Title: L7SZ14 (PHIKZ107.1) in Pseudomonas phage phiKZ

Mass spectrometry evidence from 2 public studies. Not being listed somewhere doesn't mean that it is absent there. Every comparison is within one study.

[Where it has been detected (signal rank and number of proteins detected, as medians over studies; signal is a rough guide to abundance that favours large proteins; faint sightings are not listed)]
cultured cells (Pseudomonas aeruginosa with Pseudomonas phage phiKZ): rank 1100 of 3000 (2 studies, 980 to 1100)

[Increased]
phiKZ infection (5 min) vs uninfected, without Juk — Pseudomonas aeruginosa cells grown in culture — 11× (n=3)

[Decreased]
Juk-expressing vs Juk-lacking cells, both infected with phiKZ for 5 min — Pseudomonas aeruginosa cells grown in culture — 3.9× (n=3)